# Os06g0547400 – Peroxidase, Oryza sativa [B9FTP0]

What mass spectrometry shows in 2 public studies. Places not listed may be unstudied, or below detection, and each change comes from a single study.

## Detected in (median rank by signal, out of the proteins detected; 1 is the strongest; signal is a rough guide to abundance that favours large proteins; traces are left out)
  leaf: no. 650 of 7700 (2 studies, 550 to 750)
  seed: no. 4200 of 6000 (1 study)

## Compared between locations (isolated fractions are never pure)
  seed vs leaf, in Oryza sativa: 29-fold lower (n=3)